Gallus gallus F1NIS2 Transmembrane protein 119

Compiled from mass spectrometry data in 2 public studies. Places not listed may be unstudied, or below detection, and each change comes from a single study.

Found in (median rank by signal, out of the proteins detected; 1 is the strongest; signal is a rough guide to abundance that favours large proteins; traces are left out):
chondrogenic micromass culture; no. 3400 of 5900 (1 study)

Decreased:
day 15 vs day 1 of chondrogenic culture [chondrogenic micromass cultures from chicken embryonic limb bud chondroprogenitor cells]: 1.6-fold (n=3)

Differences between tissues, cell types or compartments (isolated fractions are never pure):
migrasomes (collagen) vs cell body [Gallus gallus embryo cells]: 2-fold higher (n=3)